SAOUHSC_02451, PTS system lactose-specific EIIA component, Staphylococcus aureus

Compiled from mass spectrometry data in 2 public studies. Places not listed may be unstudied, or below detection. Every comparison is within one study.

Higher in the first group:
  Staphylococcus aureus USA300 JE2 strains grown in Mueller-Hinton broth; monensin-resistant mutant 4 vs susceptible parent strain: 1.5× (n=2)

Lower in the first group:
  Staphylococcus aureus USA300 JE2 strains grown in Mueller-Hinton broth; monensin-resistant mutant 2 vs susceptible parent strain: 1.5× (n=2)
  Staphylococcus aureus NCTC 8325 cultures in exponential growth phase; 3.13 µM I16 vs DMSO, exponential phase: 2.2× (n=3)